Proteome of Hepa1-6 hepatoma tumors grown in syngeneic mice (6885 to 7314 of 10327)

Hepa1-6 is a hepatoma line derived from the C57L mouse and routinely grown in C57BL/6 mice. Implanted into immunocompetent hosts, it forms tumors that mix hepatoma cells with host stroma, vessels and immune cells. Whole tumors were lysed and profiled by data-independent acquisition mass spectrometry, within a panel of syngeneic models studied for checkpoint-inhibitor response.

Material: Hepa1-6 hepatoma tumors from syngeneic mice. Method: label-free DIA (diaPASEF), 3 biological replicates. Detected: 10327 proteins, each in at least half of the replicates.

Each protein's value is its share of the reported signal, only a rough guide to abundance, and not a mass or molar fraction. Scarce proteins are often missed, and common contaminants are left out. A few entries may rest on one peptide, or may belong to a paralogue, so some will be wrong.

rank	gene_name	description	abundance (ppm)
6885	Cramp1	Protein cramped-like	6
6886	Prkdc	DNA-dependent protein kinase catalytic subunit	6
6887	Phyhd1	Phytanoyl-CoA dioxygenase domain-containing protein 1	6
6888	Lig4	DNA ligase 4	6
6889	Spg11	Spatacsin	6
6890	Mug2	Murinoglobulin-2	6
6891	Tbc1d24	TBC1 domain family member 24	6
6892	Itpr2	Inositol 1,4,5-trisphosphate-gated calcium channel ITPR2	6
6893	Alox8	Polyunsaturated fatty acid lipoxygenase ALOX8	6
6894	Islr	Immunoglobulin superfamily containing leucine-rich repeat protein	6
6895	Tulp3	Tubby-related protein 3	6
6896	Zbtb7a	Zinc finger and BTB domain-containing protein 7A	6
6897	Usp36	Ubiquitin carboxyl-terminal hydrolase 36	6
6898	Ect2	Protein ECT2	6
6899	Vsig1	V-set and immunoglobulin domain-containing protein 1	6
6900	Abca5	Cholesterol transporter ABCA5	6
6901	Them4	Acyl-coenzyme A thioesterase THEM4	6
6902	H2-L	H-2 class I histocompatibility antigen, L-D alpha chain	6
6903	Abhd17a	Alpha/beta hydrolase domain-containing protein 17A	6
6904	Rc3h1	Roquin-1	6
6905	Tirap	Toll/interleukin-1 receptor domain-containing adapter protein	6
6906	Ttf1	Transcription termination factor 1	6
6907	Cgrrf1	Cell growth regulator with RING finger domain protein 1	6
6908	Osbpl1a	Oxysterol-binding protein-related protein 1	6
6909	Abcd4	Lysosomal cobalamin transporter ABCD4	6
6910	Sema4g	Semaphorin-4G	6
6911	Gab2	GRB2-associated-binding protein 2	6
6912	Lcat	Phosphatidylcholine-sterol acyltransferase	6
6913	Thg1l	Probable tRNA(His) guanylyltransferase	6
6914	Snta1	Alpha-1-syntrophin	5.9
6915	Coro2b	Coronin-2B	5.9
6916	Gorab	RAB6-interacting golgin	5.9
6917	Rbks	Ribokinase	5.9
6918	Znf346	Zinc finger protein 346	5.9
6919	Ing5	Inhibitor of growth protein 5	5.9
6920	Dennd2d	DENN domain-containing protein 2D	5.9
6921	Naa38	N-alpha-acetyltransferase 38, NatC auxiliary subunit	5.9
6922	Cd248	Endosialin	5.9
6923	Dclk1	Serine/threonine-protein kinase DCLK1	5.9
6924	Trim26	Tripartite motif-containing protein 26	5.9
6925	Ankib1	Ankyrin repeat and IBR domain-containing protein 1	5.9
6926	Nsmaf	Protein FAN	5.9
6927	Ndel1	Nuclear distribution protein nudE-like 1	5.9
6928	Yipf1	Protein YIPF1	5.9
6929	Ly86	Lymphocyte antigen 86	5.9
6930	Znf48	Zinc finger protein 48	5.9
6931	Tfap2a	Transcription factor AP-2-alpha	5.9
6932	Atrn	Attractin	5.9
6933	Map3k6	Mitogen-activated protein kinase kinase kinase 6	5.9
6934	Ccdc102a	Coiled-coil domain-containing protein 102A	5.9
6935	Whr1	Winged helix repair factor 1	5.9
6936	Dnajc30	DnaJ homolog subfamily C member 30, mitochondrial	5.9
6937	Cacfd1	Calcium channel flower homolog	5.9
6938	Tceal8	Transcription elongation factor A protein-like 8	5.9
6939	Nsrp1	Nuclear speckle splicing regulatory protein 1	5.9
6940	Nckipsd	NCK-interacting protein with SH3 domain	5.9
6941	Septin5	Septin-5	5.9
6942	Znf280d	Zinc finger protein 280D	5.9
6943	Dock3	Dedicator of cytokinesis protein 3	5.9
6944	Ap5s1	AP-5 complex subunit sigma-1	5.9
6945	Mettl6	tRNA N(3)-cytidine methyltransferase METTL6	5.9
6946	Dennd5b	DENN domain-containing protein 5B	5.9
6947	Xiap	E3 ubiquitin-protein ligase XIAP	5.9
6948	Amz2	Archaemetzincin-2	5.9
6949	Sgk3	Serine/threonine-protein kinase Sgk3	5.9
6950	Tead4	Transcriptional enhancer factor TEF-3	5.9
6951	Gtf2ird1	General transcription factor II-I repeat domain-containing protein 1	5.9
6952	Pttg1	Securin	5.8
6953	Vps13b	Intermembrane lipid transfer protein VPS13B	5.8
6954	Rnasel	2-5A-dependent ribonuclease	5.8
6955	Vnn1	Pantetheinase	5.8
6956	Zkscan1	Zinc finger protein with KRAB and SCAN domains 1	5.8
6957	Bud13	BUD13 homolog	5.8
6958	Chd6	Chromodomain-helicase-DNA-binding protein 6	5.8
6959	Zbtb33	Transcriptional regulator Kaiso	5.8
6960	Slc29a2	Equilibrative nucleoside transporter 2	5.8
6961	Snrnp27	U4/U6.U5 small nuclear ribonucleoprotein 27 kDa protein	5.8
6962	Arnt	Aryl hydrocarbon receptor nuclear translocator	5.8
6963	Lrp5	Low-density lipoprotein receptor-related protein 5	5.8
6964	Mmp13	Collagenase 3	5.8
6965	Clasrp	CLK4-associating serine/arginine rich protein	5.8
6966	Ikbke	Inhibitor of nuclear factor kappa-B kinase subunit epsilon	5.8
6967	Ttc14	Tetratricopeptide repeat protein 14	5.8
6968	Abl2	Tyrosine-protein kinase ABL2	5.8
6969	Mettl21A	Protein N-lysine methyltransferase METTL21A	5.8
6970	Cdk10	Cyclin-dependent kinase 10	5.8
6971	Znrf2	E3 ubiquitin-protein ligase ZNRF2	5.8
6972	Ifi203	Interferon-activable protein 203	5.8
6973	Lhfpl6	LHFPL tetraspan subfamily member 6 protein	5.8
6974	Cdc42ep4	Cdc42 effector protein 4	5.8
6975	Arid4a	AT-rich interactive domain-containing protein 4A	5.8
6976	Smug1	Single-strand selective monofunctional uracil DNA glycosylase	5.8
6977	Pmf1	Polyamine-modulated factor 1	5.8
6978	Tlr3	Toll-like receptor 3	5.8
6979	Nek6	Serine/threonine-protein kinase Nek6	5.8
6980	Rasal3	RAS protein activator like-3	5.8
6981	Msl2	E3 ubiquitin-protein ligase MSL2	5.8
6982	Blm	RecQ-like DNA helicase BLM	5.8
6983	Hs6st1	Heparan-sulfate 6-O-sulfotransferase 1	5.8
6984	Pacs2	Phosphofurin acidic cluster sorting protein 2	5.8
6985	Nkrf	NF-kappa-B-repressing factor	5.8
6986	Clec2f	C-type lectin domain family 2 member F	5.8
6987	Ccpg1	Cell cycle progression protein 1	5.8
6988	Atp1a3	Sodium/potassium-transporting ATPase subunit alpha-3	5.8
6989	Eif2ak3	Eukaryotic translation initiation factor 2-alpha kinase 3	5.8
6990	Palm	Paralemmin-1	5.8
6991	Chd7	Chromodomain-helicase-DNA-binding protein 7	5.8
6992	Bmpr2	Bone morphogenetic protein receptor type-2	5.8
6993	Syne3	Nesprin-3	5.8
6994	Fmnl3	Formin-like protein 3	5.7
6995	Wdtc1	WD and tetratricopeptide repeats protein 1	5.7
6996	Clec11a	C-type lectin domain family 11 member A	5.7
6997	Wwtr1	WW domain-containing transcription regulator protein 1	5.7
6998	Bok	Bcl-2-related ovarian killer protein	5.7
6999	H2ax	Histone H2AX	5.7
7000	Fam110c	Protein FAM110C	5.7
7001	Mfap5	Microfibrillar-associated protein 5	5.7
7002	Dnmt3c	DNA (cytosine-5)-methyltransferase 3C	5.7
7003	Rnf128	E3 ubiquitin-protein ligase RNF128	5.7
7004	Atp23	Mitochondrial inner membrane protease ATP23 homolog	5.7
7005	Pafah2	Platelet-activating factor acetylhydrolase 2, cytoplasmic	5.7
7006	P3h4	Endoplasmic reticulum protein SC65	5.7
7007	Orc1	Origin recognition complex subunit 1	5.7
7008	Trpc4ap	Short transient receptor potential channel 4-associated protein	5.7
7009	Sorl1	Sortilin-related receptor	5.7
7010	Tlr7	Toll-like receptor 7	5.7
7011	Stk39	STE20/SPS1-related proline-alanine-rich protein kinase	5.7
7012	Saysd1	SAYSvFN domain-containing protein 1	5.7
7013	Mybpc2	Myosin-binding protein C, fast-type	5.7
7014	P01675	Ig kappa chain V-VI region XRPC 44	5.7
7015	Fsaf1	40S small subunit processome assembly factor 1	5.7
7016	Afap1	Actin filament-associated protein 1	5.7
7017	Rasa2	Ras GTPase-activating protein 2	5.7
7018	Lin9	Protein lin-9 homolog	5.7
7019	Vps54	Vacuolar protein sorting-associated protein 54	5.7
7020	Cd300lf	CMRF35-like molecule 1	5.7
7021	Afp	Alpha-fetoprotein	5.7
7022	Dnajb2	DnaJ homolog subfamily B member 2	5.7
7023	Kansl3	KAT8 regulatory NSL complex subunit 3	5.7
7024	Slc10a7	Sodium/bile acid cotransporter 7	5.7
7025	Ccnc	Cyclin-C	5.7
7026	Ctdsp2	Carboxy-terminal domain RNA polymerase II polypeptide A small phosphatase 2	5.6
7027	Ccdc167	Coiled-coil domain-containing protein 167	5.6
7028	Rnf139	E3 ubiquitin-protein ligase RNF139	5.6
7029	Dsn1	Kinetochore-associated protein DSN1 homolog	5.6
7030	Cstf2t	Cleavage stimulation factor subunit 2 tau variant	5.6
7031	Myoz1	Myozenin-1	5.6
7032	Vsir	V-type immunoglobulin domain-containing suppressor of T-cell activation	5.6
7033	Afg2b	ATPase family gene 2 protein homolog B	5.6
7034	Sspn	Sarcospan	5.6
7035	Zfyve19	Abscission/NoCut checkpoint regulator	5.6
7036	Map4k3	Mitogen-activated protein kinase kinase kinase kinase 3	5.6
7037	Acsbg1	Long-chain-fatty-acid--CoA ligase ACSBG1	5.6
7038	Micall1	MICAL-like protein 1	5.6
7039	Ttc17	Tetratricopeptide repeat protein 17	5.6
7040	Zfyve27	Protrudin	5.6
7041	Cyp2e1	Cytochrome P450 2E1	5.6
7042	Fbxo21	F-box only protein 21	5.6
7043	Prkx	cAMP-dependent protein kinase catalytic subunit PRKX	5.6
7044	Hirip3	HIRA-interacting protein 3	5.6
7045	Nfib	Nuclear factor 1 B-type	5.6
7046	R3hdm4	R3H domain-containing protein 4	5.6
7047	Q3TTL0	Uncharacterized protein C3orf38 homolog	5.6
7048	Kif13a	Kinesin-like protein KIF13A	5.6
7049	Rab27b	Ras-related protein Rab-27B	5.6
7050	Trim36	E3 ubiquitin-protein ligase Trim36	5.6
7051	Gatad1	GATA zinc finger domain-containing protein 1	5.5
7052	Samd4a	Protein Smaug homolog 1	5.5
7053	Smad3	Mothers against decapentaplegic homolog 3	5.5
7054	Fam83e	Protein FAM83E	5.5
7055	Eif1ad	Probable RNA-binding protein EIF1AD	5.5
7056	P33monox	Putative monooxygenase p33MONOX	5.5
7057	Mnt	Max-binding protein MNT	5.5
7058	Accs	1-aminocyclopropane-1-carboxylate synthase-like protein 1	5.5
7059	Ttl	Tubulin--tyrosine ligase	5.5
7060	Ankh	Mineralization regulator ANKH	5.5
7061	Fer	Tyrosine-protein kinase Fer	5.5
7062	Yaf2	YY1-associated factor 2	5.5
7063	Rad17	Cell cycle checkpoint protein RAD17	5.5
7064	Dnajc17	DnaJ homolog subfamily C member 17	5.5
7065	Stard4	StAR-related lipid transfer protein 4	5.5
7066	Cnot4	CCR4-NOT transcription complex subunit 4	5.5
7067	Hexim2	Protein HEXIM2	5.5
7068	Cpm	Carboxypeptidase M	5.5
7069	Rgs3	Regulator of G-protein signaling 3	5.5
7070	Tgif2	Homeobox protein TGIF2	5.5
7071	Tbc1d10c	Carabin	5.5
7072	Ripk2	Receptor-interacting serine/threonine-protein kinase 2	5.5
7073	Homer2	Homer protein homolog 2	5.5
7074	Zeb1	Zinc finger E-box-binding homeobox 1	5.5
7075	Dmtn	Dematin	5.5
7076	Cenph	Centromere protein H	5.5
7077	Ighv3-6	Ig heavy chain V region 3-6	5.5
7078	Ccnq	Cyclin-Q	5.5
7079	Rchy1	RING finger and CHY zinc finger domain-containing protein 1	5.5
7080	Cd5	T-cell surface glycoprotein CD5	5.5
7081	Ibtk	Inhibitor of Bruton tyrosine kinase	5.5
7082	Trappc6a	Trafficking protein particle complex subunit 6A	5.5
7083	Iqce	IQ domain-containing protein E	5.5
7084	Q8BN57	Protein C3orf33 homolog	5.5
7085	Unc5b	Netrin receptor UNC5B	5.5
7086	Lyst	Lysosomal-trafficking regulator	5.5
7087	Cep41	Centrosomal protein of 41 kDa	5.5
7088	Id1	DNA-binding protein inhibitor ID-1	5.5
7089	Ube2j2	Ubiquitin-conjugating enzyme E2 J2	5.5
7090	Rell1	RELT-like protein 1	5.5
7091	Ttc19	Tetratricopeptide repeat protein 19, mitochondrial	5.5
7092	Mfap2	Microfibrillar-associated protein 2	5.4
7093	Tmem179b	Transmembrane protein 179B	5.4
7094	Lrrc14	Leucine-rich repeat-containing protein 14	5.4
7095	Tmem50a	Transmembrane protein 50A	5.4
7096	Sorcs2	VPS10 domain-containing receptor SorCS2	5.4
7097	Usp45	Ubiquitin carboxyl-terminal hydrolase 45	5.4
7098	Miga2	Mitoguardin 2	5.4
7099	Enpp7	Ectonucleotide pyrophosphatase/phosphodiesterase family member 7	5.4
7100	Fam76a	Protein FAM76A	5.4
7101	Haus2	HAUS augmin-like complex subunit 2	5.4
7102	Slc39a6	Zinc transporter ZIP6	5.4
7103	Fbxo42	F-box only protein 42	5.4
7104	Nav1	Neuron navigator 1	5.4
7105	Aptx	Aprataxin	5.4
7106	Apcs	Serum amyloid P-component	5.4
7107	Bhlhe40	Class E basic helix-loop-helix protein 40	5.4
7108	Trim34a	E3 ubiquitin-protein ligase TRIM34A	5.4
7109	Iglc2	Ig lambda-2 chain C region	5.4
7110	Slc23a2	Solute carrier family 23 member 2	5.4
7111	Rab7b	Ras-related protein Rab-7b	5.4
7112	Cdc37l1	Hsp90 co-chaperone Cdc37-like 1	5.4
7113	R3hcc1l	Coiled-coil domain-containing protein R3HCC1L	5.4
7114	Fam118a	Protein FAM118A	5.4
7115	Ang	Angiogenin	5.4
7116	Gnptab	N-acetylglucosamine-1-phosphotransferase subunits alpha/beta	5.4
7117	Ankrd27	Ankyrin repeat domain-containing protein 27	5.4
7118	Bloc1s2	Biogenesis of lysosome-related organelles complex 1 subunit 2	5.4
7119	Sh3rf3	E3 ubiquitin-protein ligase SH3RF3	5.4
7120	Spice1	Spindle and centriole-associated protein 1	5.4
7121	Pof1b	Protein POF1B	5.4
7122	Rnf141	RING finger protein 141	5.4
7123	Tsku	Tsukushi	5.4
7124	Castor1	Cytosolic arginine sensor for mTORC1 subunit 1	5.4
7125	Rasa4	Ras GTPase-activating protein 4	5.4
7126	Dlgap5	Disks large-associated protein 5	5.4
7127	Slfn5	Schlafen family member 5	5.4
7128	Cebpb	CCAAT/enhancer-binding protein beta	5.4
7129	Plxna2	Plexin-A2	5.4
7130	Slc25a14	Brain mitochondrial carrier protein 1	5.3
7131	Gid4	Glucose-induced degradation protein 4 homolog	5.3
7132	B1ARW8	Uncharacterized protein C1orf122 homolog	5.3
7133	Dnah8	Dynein axonemal heavy chain 8	5.3
7134	Bend3	BEN domain-containing protein 3	5.3
7135	Trim41	E3 ubiquitin-protein ligase TRIM41	5.3
7136	Mtfr1	Mitochondrial fission regulator 1	5.3
7137	Mtrf1l	Peptide chain release factor 1-like, mitochondrial	5.3
7138	Rbpms2	RNA-binding protein with multiple splicing 2	5.3
7139	Tmem41a	Transmembrane protein 41A	5.3
7140	Ambra1	Activating molecule in BECN1-regulated autophagy protein 1	5.3
7141	Brca1	Breast cancer type 1 susceptibility protein homolog	5.3
7142	C9orf72	Guanine nucleotide exchange factor C9orf72 homolog	5.3
7143	Mettl5	rRNA N(6)-adenosine-methyltransferase METTL5	5.3
7144	Narf	Nuclear prelamin A recognition factor	5.3
7145	Fdx2	Ferredoxin-2, mitochondrial	5.3
7146	Sap30l	Histone deacetylase complex subunit SAP30L	5.3
7147	Mab21l4	Protein mab-21-like 4	5.3
7148	Simc1	SUMO-interacting motif-containing protein 1	5.3
7149	Dusp19	Dual specificity protein phosphatase 19	5.3
7150	Cnn1	Calponin-1	5.3
7151	Cep89	Centrosomal protein of 89 kDa	5.3
7152	Gja1	Gap junction alpha-1 protein	5.3
7153	Mcrs1	Microspherule protein 1	5.3
7154	Gpat3	Glycerol-3-phosphate acyltransferase 3	5.3
7155	Gpr180	Integral membrane protein GPR180	5.3
7156	Mb21d2	Nucleotidyltransferase MB21D2	5.3
7157	Zdhhc4	Palmitoyltransferase ZDHHC4	5.3
7158	Derpc	Decreased expression in renal and prostate cancer protein	5.3
7159	Cdv3	Protein CDV3	5.3
7160	Yif1b	Protein YIF1B	5.3
7161	Zdhhc3	Palmitoyltransferase ZDHHC3	5.3
7162	Inpp5f	Phosphatidylinositide phosphatase SAC2	5.3
7163	Gch1	GTP cyclohydrolase 1	5.3
7164	Q91WE4	UPF0729 protein C18orf32 homolog	5.2
7165	Abhd2	Monoacylglycerol lipase ABHD2	5.2
7166	Dnajc22	DnaJ homolog subfamily C member 22	5.2
7167	P01804	Ig heavy chain V-III region HPC76	5.2
7168	Uqcc4	Ubiquinol-cytochrome c reductase complex assembly factor 4	5.2
7169	Mtmr1	Phosphatidylinositol-3-phosphate phosphatase MTMR1	5.2
7170	Nfatc2	Nuclear factor of activated T-cells, cytoplasmic 2	5.2
7171	Rnaset2a/Rnaset2b	Ribonuclease T2-A	5.2
7172	Gfap	Glial fibrillary acidic protein	5.2
7173	P01662	Ig kappa chain V-III region ABPC 22/PC 9245	5.2
7174	Tnrc6a	Trinucleotide repeat-containing gene 6A protein	5.2
7175	Rnf170	E3 ubiquitin-protein ligase RNF170	5.2
7176	Arl6	ADP-ribosylation factor-like protein 6	5.2
7177	Cd300ld3	CMRF35-like molecule 3	5.2
7178	Tmem101	Transmembrane protein 101	5.2
7179	Ireb2	Iron-responsive element-binding protein 2	5.2
7180	Nfe2l1	Endoplasmic reticulum membrane sensor NFE2L1	5.2
7181	Pdlim3	PDZ and LIM domain protein 3	5.2
7182	Kdm5b	Lysine-specific demethylase 5B	5.2
7183	Stk11ip	Serine/threonine-protein kinase 11-interacting protein	5.2
7184	Mcrip2	MAPK regulated corepressor interacting protein 2	5.2
7185	Pde7a	High affinity 3',5'-cyclic-AMP phosphodiesterase 7A	5.2
7186	Mgat4b	Alpha-1,3-mannosyl-glycoprotein 4-beta-N-acetylglucosaminyltransferase B	5.2
7187	Myct1	Myc target protein 1	5.2
7188	Plcl2	Inactive phospholipase C-like protein 2	5.2
7189	Nfat5	Nuclear factor of activated T-cells 5	5.2
7190	Cyp11a1	Cholesterol side-chain cleavage enzyme, mitochondrial	5.2
7191	Glipr1	Glioma pathogenesis-related protein 1	5.2
7192	Ptprm	Receptor-type tyrosine-protein phosphatase mu	5.2
7193	Pwwp3a	PWWP domain-containing DNA repair factor 3A	5.2
7194	Il18	Interleukin-18	5.2
7195	Tenm4	Teneurin-4	5.2
7196	Cnnm2	Metal transporter CNNM2	5.2
7197	Rnaseh2c	Ribonuclease H2 subunit C	5.2
7198	Adam12	Disintegrin and metalloproteinase domain-containing protein 12	5.2
7199	Alg14	UDP-N-acetylglucosamine transferase subunit ALG14	5.2
7200	Kptn	KICSTOR complex protein kaptin	5.2
7201	Bin3	Bridging integrator 3	5.1
7202	Tmem129	E3 ubiquitin-protein ligase TM129	5.1
7203	Med28	Mediator of RNA polymerase II transcription subunit 28	5.1
7204	Phf11	PHD finger protein 11	5.1
7205	Clock	Circadian locomoter output cycles protein kaput	5.1
7206	Gpatch1	G patch domain-containing protein 1	5.1
7207	Masp2	Mannan-binding lectin serine protease 2	5.1
7208	Lats1	Serine/threonine-protein kinase LATS1	5.1
7209	Pole4	DNA polymerase epsilon subunit 4	5.1
7210	Shprh	E3 ubiquitin-protein ligase SHPRH	5.1
7211	Rnf181	E3 ubiquitin-protein ligase RNF181	5.1
7212	Nrde2	Nuclear exosome regulator NRDE2	5.1
7213	Efr3b	Protein EFR3 homolog B	5.1
7214	Zgpat	Zinc finger CCCH-type with G patch domain-containing protein	5.1
7215	Mmp25	Matrix metalloproteinase-25	5.1
7216	Bex6	Protein BEX6	5.1
7217	Znf148	Zinc finger protein 148	5.1
7218	Eef2kmt	Protein-lysine N-methyltransferase EEF2KMT	5.1
7219	Cmtm6	CKLF-like MARVEL transmembrane domain-containing protein 6	5.1
7220	Asf1b	Histone chaperone ASF1B	5.1
7221	Ptges	Prostaglandin E synthase	5.1
7222	Cmtr2	Cap-specific mRNA (nucleoside-2'-O-)-methyltransferase 2	5.1
7223	Entpd3	Ectonucleoside triphosphate diphosphohydrolase 3	5.1
7224	Znf131	Zinc finger protein 131	5.1
7225	N4bp3	NEDD4-binding protein 3	5.1
7226	Obi1	ORC ubiquitin ligase 1	5.1
7227	Ppm1h	Protein phosphatase 1H	5.1
7228	Atg4c	Cysteine protease ATG4C	5.1
7229	Ncaph2	Condensin-2 complex subunit H2	5.1
7230	Med12	Mediator of RNA polymerase II transcription subunit 12	5.1
7231	Mtf2	Metal-response element-binding transcription factor 2	5.1
7232	Polr2m	DNA-directed RNA polymerase II subunit GRINL1A	5.1
7233	Srgn	Serglycin	5.1
7234	Slc44a3	Choline transporter-like protein 3	5.1
7235	Nkap	NF-kappa-B-activating protein	5.1
7236	Spidr	DNA repair-scaffolding protein	5.1
7237	Uri1	Unconventional prefoldin RPB5 interactor	5.1
7238	Ccdc59	Thyroid transcription factor 1-associated protein 26	5.1
7239	Cd34	Hematopoietic progenitor cell antigen CD34	5.1
7240	Tceanc2	Transcription elongation factor A N-terminal and central domain-containing protein 2	5.1
7241	Scimp	SLP adapter and CSK-interacting membrane protein	5.1
7242	Maf1	Repressor of RNA polymerase III transcription MAF1 homolog	5.1
7243	Map2	Microtubule-associated protein 2	5.1
7244	Elk3	ETS domain-containing protein Elk-3	5.1
7245	Fastkd1	FAST kinase domain-containing protein 1, mitochondrial	5.1
7246	Mindy2	Ubiquitin carboxyl-terminal hydrolase MINDY-2	5.1
7247	Jpt1	Jupiter microtubule associated homolog 1	5.1
7248	Acd	Adrenocortical dysplasia protein	5.1
7249	Sft2d3	Vesicle transport protein SFT2C	5
7250	Slc39a13	Zinc transporter ZIP13	5
7251	Abcc9	ATP-binding cassette sub-family C member 9	5
7252	Dcaf6	DDB1- and CUL4-associated factor 6	5
7253	Zmym4	Zinc finger MYM-type protein 4	5
7254	Idua	Alpha-L-iduronidase	5
7255	Arid5b	AT-rich interactive domain-containing protein 5B	5
7256	Dusp11	RNA/RNP complex-1-interacting phosphatase	5
7257	Vldlr	Very low-density lipoprotein receptor	5
7258	Zbtb45	Zinc finger and BTB domain-containing protein 45	5
7259	Rfx3	Transcription factor RFX3	5
7260	Abca3	Phospholipid-transporting ATPase ABCA3	5
7261	Suco	SUN domain-containing ossification factor	5
7262	Cav2	Caveolin-2	5
7263	Ssh1	Protein phosphatase Slingshot homolog 1	5
7264	Znf318	Zinc finger protein 318	5
7265	Prkd3	Serine/threonine-protein kinase D3	5
7266	Nkd1	Protein naked cuticle homolog 1	5
7267	Akt3	RAC-gamma serine/threonine-protein kinase	5
7268	Hydin	Hydrocephalus-inducing protein	5
7269	Tmcc1	Transmembrane and coiled-coil domains protein 1	5
7270	Ddit4	DNA damage-inducible transcript 4 protein	5
7271	Ston2	Stonin-2	5
7272	Mink1	Misshapen-like kinase 1	5
7273	Rsad2	S-adenosylmethionine-dependent nucleotide dehydratase RSAD2	5
7274	Neurl3	E3 ubiquitin-protein ligase NEURL3	5
7275	Maob	Amine oxidase [flavin-containing] B	5
7276	Zfand6	AN1-type zinc finger protein 6	5
7277	Frmd4b	FERM domain-containing protein 4B	5
7278	Dpp4	Dipeptidyl peptidase 4	5
7279	Maz	Myc-associated zinc finger protein	5
7280	Thrsp	Thyroid hormone-inducible hepatic protein	5
7281	Sos2	Son of sevenless homolog 2	4.9
7282	Neo1	Neogenin	4.9
7283	St3gal6	Type 2 lactosamine alpha-2,3-sialyltransferase	4.9
7284	Naf1	H/ACA ribonucleoprotein complex non-core subunit NAF1	4.9
7285	Rttn	Rotatin	4.9
7286	Smyd1	Histone-lysine N-methyltransferase Smyd1	4.9
7287	Fbn2	Fibrillin-2	4.9
7288	Scml4	Sex comb on midleg-like protein 4	4.9
7289	Cfap36	Cilia- and flagella-associated protein 36	4.9
7290	Kbtbd4	Kelch repeat and BTB domain-containing protein 4	4.9
7291	Gtpbp2	GTP-binding protein 2	4.9
7292	Tanc2	Protein TANC2	4.9
7293	Trappc14	Trafficking protein particle complex subunit 14	4.9
7294	Ifit2	Interferon-induced protein with tetratricopeptide repeats 2	4.9
7295	Rab40c	Ras-related protein Rab-40C	4.9
7296	Msantd2	Myb/SANT-like DNA-binding domain-containing protein 2	4.9
7297	Rnf216	E3 ubiquitin-protein ligase RNF216	4.9
7298	Ganc	Neutral alpha-glucosidase C	4.9
7299	Slbp	Histone RNA hairpin-binding protein	4.9
7300	Znf692	Zinc finger protein 692	4.9
7301	Fbxl15	F-box/LRR-repeat protein 15	4.9
7302	Actr3b	Actin-related protein 3B	4.9
7303	Lnx2	Ligand of Numb protein X 2	4.9
7304	Tlcd4	TLC domain-containing protein 4	4.9
7305	Cdip1	Cell death-inducing p53-target protein 1	4.9
7306	Entpd5	Ectonucleoside triphosphate diphosphohydrolase 5	4.9
7307	Txlng	Gamma-taxilin	4.9
7308	Slc25a45	Solute carrier family 25 member 45	4.9
7309	Shld1	Shieldin complex subunit 1	4.9
7310	Rtf2	Replication termination factor 2	4.9
7311	Nfatc4	Nuclear factor of activated T-cells, cytoplasmic 4	4.9
7312	Fam168a	Protein FAM168A	4.9
7313	Mis12	Protein MIS12 homolog	4.9
7314	Chd1l	Chromodomain-helicase-DNA-binding protein 1-like	4.9